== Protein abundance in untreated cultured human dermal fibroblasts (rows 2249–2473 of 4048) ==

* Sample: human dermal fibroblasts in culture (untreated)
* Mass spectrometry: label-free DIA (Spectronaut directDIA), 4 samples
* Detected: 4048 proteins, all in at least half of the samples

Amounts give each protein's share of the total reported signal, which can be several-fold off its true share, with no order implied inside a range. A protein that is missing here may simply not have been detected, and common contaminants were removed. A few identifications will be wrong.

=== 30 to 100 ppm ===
ABCC1 (Multidrug resistance-associated protein 1); ABRAXAS2 (BRISC complex subunit Abraxas 2); ACBD5 (Acyl-CoA-binding domain-containing protein 5); ACSL1 (Long-chain-fatty-acid--CoA ligase 1); ACYP1 (Acylphosphatase-1); ADA (Adenosine deaminase); AKAP8 (A-kinase anchor protein 8); AKR1C3 (Aldo-keto reductase family 1 member C3); AKT1 (RAC-alpha serine/threonine-protein kinase); ALDH2 (Aldehyde dehydrogenase, mitochondrial); ALDH4A1 (Delta-1-pyrroline-5-carboxylate dehydrogenase, mitochondrial); ALDOC (Fructose-bisphosphate aldolase C); APPL2 (DCC-interacting protein 13-beta).
ARHGAP18 (Rho GTPase-activating protein 18); ARMCX1 (Armadillo repeat-containing X-linked protein 1); ARMCX3 (Armadillo repeat-containing X-linked protein 3); ARPC2 (Actin-related protein 2/3 complex subunit 2); ARPIN (Arpin); ASCC2 (Activating signal cointegrator 1 complex subunit 2); ASMTL (Probable bifunctional dTTP/UTP pyrophosphatase/methyltransferase protein); BCAP29 (B-cell receptor-associated protein 29); BCAR1 (Breast cancer anti-estrogen resistance protein 1); BCL10 (B-cell lymphoma/leukemia 10); BORCS7 (BLOC-1-related complex subunit 7); BZW2 (eIF5-mimic protein 1); CAD (Multifunctional protein CAD).
CALCOCO2 (Calcium-binding and coiled-coil domain-containing protein 2); CAP2 (Adenylyl cyclase-associated protein 2); CASP7 (Caspase-7); CBS (Cystathionine beta-synthase); CDC26 (Anaphase-promoting complex subunit CDC26); CDC42EP5 (Cdc42 effector protein 5); CDH11 (Cadherin-11); CDK5RAP3 (CDK5 regulatory subunit-associated protein 3); CELF1 (CUGBP Elav-like family member 1); CEP43 (Centrosomal protein 43); CIAO2B (Cytosolic iron-sulfur assembly component 2B); CLMP (CXADR-like membrane protein); CLPX (ATP-dependent clpX-like chaperone, mitochondrial).
COG3 (Conserved oligomeric Golgi complex subunit 3); COIL (Coilin); COPG2 (Coatomer subunit gamma-2); COX20 (Cytochrome c oxidase assembly protein COX20, mitochondrial); COX7A2 (Cytochrome c oxidase subunit 7A2, mitochondrial); CRTC1 (CREB-regulated transcription coactivator 1); CTBP1 (C-terminal-binding protein 1); CYGB (Cytoglobin); CYP20A1 (Cytochrome P450 20A1); DBT (Lipoamide acyltransferase component of branched-chain alpha-keto acid dehydrogenase complex, mitochondrial); DCTN5 (Dynactin subunit 5); DDX24 (ATP-dependent RNA helicase DDX24); DDX27 (Probable ATP-dependent RNA helicase DDX27).
DERPC (Decreased expression in renal and prostate cancer protein); DHRS7 (Dehydrogenase/reductase SDR family member 7); DNAJC10 (DnaJ homolog subfamily C member 10); DVL2 (Segment polarity protein dishevelled homolog DVL-2); DYNLT1 (Dynein light chain Tctex-type 1); EIF1AD (Probable RNA-binding protein EIF1AD); EIF3E (Eukaryotic translation initiation factor 3 subunit E); EIF4ENIF1 (Eukaryotic translation initiation factor 4E transporter); EMC8 (ER membrane protein complex subunit 8); ENDOD1 (Endonuclease domain-containing 1 protein); FAH (Fumarylacetoacetase); FAM162A (Protein FAM162A); FAM98A (Protein FAM98A).
FARP1 (FERM, ARHGEF and pleckstrin domain-containing protein 1); FBLIM1 (Filamin-binding LIM protein 1); FBLN2 (Fibulin-2); FNTB (Protein farnesyltransferase subunit beta); GALK1 (Galactokinase); GGPS1 (Geranylgeranyl pyrophosphate synthase); GMPPA (Mannose-1-phosphate guanylyltransferase regulatory subunit alpha); GNAI1 (Guanine nucleotide-binding protein G(i) subunit alpha-1); GNG2 (Guanine nucleotide-binding protein G(I)/G(S)/G(O) subunit gamma-2); GNL1 (Guanine nucleotide-binding protein-like 1); GNL3 (Guanine nucleotide-binding protein-like 3); GNPDA1 (Glucosamine-6-phosphate deaminase 1); GOLGA2 (Golgin subfamily A member 2).
GOPC (Golgi-associated PDZ and coiled-coil motif-containing protein); GPHN (Gephyrin); GRSF1 (G-rich sequence factor 1); GSR (Glutathione reductase, mitochondrial); HBS1L (HBS1-like protein); HEG1 (Protein HEG homolog 1); HIF1AN (Hypoxia-inducible factor 1-alpha inhibitor); HMGN4 (High mobility group nucleosome-binding domain-containing protein 4); HOXC8 (Homeobox protein Hox-C8); HSPA13 (Heat shock 70 kDa protein 13); HTRA2 (Serine protease HTRA2, mitochondrial); IGFBP4 (Insulin-like growth factor-binding protein 4); IL1RAP (Interleukin-1 receptor accessory protein).
IMPDH1 (Inosine-5'-monophosphate dehydrogenase 1); INPPL1 (Phosphatidylinositol 3,4,5-trisphosphate 5-phosphatase 2); KIF13A (Kinesin-like protein KIF13A); KIF7 (Kinesin-like protein KIF7); KLC4 (Kinesin light chain 4); KPNA1 (Importin subunit alpha-5); LYPLA1 (Acyl-protein thioesterase 1); LYPLA2 (palmitoyl-protein hydrolase); MAX (Protein max); MCM4 (DNA replication licensing factor MCM4); MCM6 (DNA replication licensing factor MCM6); MEA1 (Male-enhanced antigen 1); MED10 (Mediator of RNA polymerase II transcription subunit 10).
MFGE8 (Lactadherin); MGLL (Monoglyceride lipase); MMP3 (Stromelysin-1); MOGS (Mannosyl-oligosaccharide glucosidase); MRPL11 (Large ribosomal subunit protein uL11m); MRPL47 (Large ribosomal subunit protein uL29m); MRPL50 (Large ribosomal subunit protein mL50); MRPS16 (Small ribosomal subunit protein bS16m); MRPS23 (Small ribosomal subunit protein mS23); MTFR1L (Mitochondrial fission regulator 1-like); MTREX (Exosome RNA helicase MTR4); MYCBP (c-Myc-binding protein); MYO18A (Unconventional myosin-XVIIIa).
MYO6 (Unconventional myosin-VI); NAGPA (N-acetylglucosamine-1-phosphodiester alpha-N-acetylglucosaminidase); NAV1 (Neuron navigator 1); NCOA6 (Nuclear receptor coactivator 6); NDE1 (Nuclear distribution protein nudE homolog 1); NDUFA10 (NADH dehydrogenase [ubiquinone] 1 alpha subcomplex subunit 10, mitochondrial); NEMF (Ribosome quality control complex subunit NEMF); NFU1 (NFU1 iron-sulfur cluster scaffold homolog, mitochondrial); NHP2 (H/ACA ribonucleoprotein complex subunit 2); NIF3L1 (NIF3-like protein 1); NOLC1 (Nucleolar and coiled-body phosphoprotein 1); NOP14 (Nucleolar protein 14); NRBF2 (Nuclear receptor-binding factor 2).
NRP1 (Neuropilin-1); NSUN2 (RNA cytosine C(5)-methyltransferase NSUN2); NUBP2 (Cytosolic Fe-S cluster assembly factor NUBP2); NUMB (Protein numb homolog); NUP155 (Nuclear pore complex protein Nup155); NUP58 (Nucleoporin p58/p45); OSBPL5 (Oxysterol-binding protein-related protein 5); OXA1L (Mitochondrial inner membrane protein OXA1L); PACS1 (Phosphofurin acidic cluster sorting protein 1); PARP4 (Protein mono-ADP-ribosyltransferase PARP4); PBDC1 (Protein PBDC1); PDHX (Pyruvate dehydrogenase protein X component, mitochondrial); PEF1 (Peflin).
PES1 (Pescadillo homolog); PGP (Glycerol-3-phosphate phosphatase); PIK3CA (Phosphatidylinositol 4,5-bisphosphate 3-kinase catalytic subunit alpha isoform); PKN1 (Serine/threonine-protein kinase N1); PNKD (Probable thioesterase PNKD); POGLUT1 (Protein O-glucosyltransferase 1); POLE3 (DNA polymerase epsilon subunit 3); POLR1G (DNA-directed RNA polymerase I subunit RPA34); POLR2A (DNA-directed RNA polymerase II subunit RPB1); POLR2I (DNA-directed RNA polymerase II subunit RPB9); PPIC (Peptidyl-prolyl cis-trans isomerase C); PPIF (Peptidyl-prolyl cis-trans isomerase F, mitochondrial); PPIH (Peptidyl-prolyl cis-trans isomerase H).
PPP1R8 (Nuclear inhibitor of protein phosphatase 1); PPP6R1 (Serine/threonine-protein phosphatase 6 regulatory subunit 1); PRAF2 (PRA1 family protein 2); PRKAA1 (5'-AMP-activated protein kinase catalytic subunit alpha-1); PRPF4 (U4/U6 small nuclear ribonucleoprotein Prp4); PRPS2 (Ribose-phosphate pyrophosphokinase 2); PRRX1 (Paired mesoderm homeobox protein 1); PSMB8 (Proteasome subunit beta type-8); PSME3IP1 (PSME3-interacting protein); PSPC1 (Paraspeckle component 1); PTGS1 (Prostaglandin G/H synthase 1); PXK (PX domain-containing protein kinase-like protein); PYGL (Glycogen phosphorylase, liver form).
RABL6 (Rab-like protein 6); RAC2 (Ras-related C3 botulinum toxin substrate 2); RAE1 (mRNA export factor RAE1); RANBP9 (Ran-binding protein 9); RASA1 (Ras GTPase-activating protein 1); RBM10 (RNA-binding protein 10); RBM28 (RNA-binding protein 28); RBX1 (E3 ubiquitin-protein ligase RBX1); RCC2 (Protein RCC2); RER1 (Protein RER1); RIC8A (Chaperone Ric-8A); RILPL1 (RILP-like protein 1); RIPK1 (Receptor-interacting serine/threonine-protein kinase 1).
RNF214 (RING finger protein 214); RO60 (RNA-binding protein RO60); RP2 (Protein XRP2); RPL26L1 (Ribosomal protein uL24-like); RPRD1A (Regulation of nuclear pre-mRNA domain-containing protein 1A); SDC1 (Syndecan-1); SEC23IP (SEC23-interacting protein); SH3GLB2 (Endophilin-B2); SIRPA (Tyrosine-protein phosphatase non-receptor type substrate 1); SLC25A4 (ADP/ATP translocase 1); SLC35F6 (Solute carrier family 35 member F6); SMC1A (Structural maintenance of chromosomes protein 1A); SMG9 (Nonsense-mediated mRNA decay factor SMG9).
SNCG (Gamma-synuclein); SPCS3 (Signal peptidase complex subunit 3); SPTLC1 (Serine palmitoyltransferase 1); SRP19 (Signal recognition particle 19 kDa protein); STRN (Striatin); STT3A (Dolichyl-diphosphooligosaccharide--protein glycosyltransferase subunit STT3A); SYNPO (Synaptopodin); SZRD1 (SUZ RNA-binding domain-containing); TAOK3 (Serine/threonine-protein kinase TAO3); TBCEL (Tubulin-specific chaperone cofactor E-like protein); TECR (Very-long-chain enoyl-CoA reductase); TERF2 (Telomeric repeat-binding factor 2); THOC1 (THO complex subunit 1).
TIMM13 (Mitochondrial import inner membrane translocase subunit Tim13); TJAP1 (Tight junction-associated protein 1); TSC22D4 (TSC22 domain family protein 4); TSFM (Elongation factor Ts, mitochondrial); TUBA4A (Tubulin alpha-4A chain); TUBGCP2 (Gamma-tubulin complex component 2); UBL7 (Ubiquitin-like protein 7); UBR4 (E3 ubiquitin-protein ligase UBR4); URI1 (Unconventional prefoldin RPB5 interactor 1); VCPIP1 (Deubiquitinating protein VCPIP1); VPS11 (Vacuolar protein sorting-associated protein 11 homolog); VTI1A (Vesicle transport through interaction with t-SNAREs homolog 1A); WASHC3 (WASH complex subunit 3).
WDR43 (WD repeat-containing protein 43); WDR82 (WD repeat-containing protein 82); YME1L1 (ATP-dependent zinc metalloprotease YME1L1); ZNF593 (Zinc finger protein 593).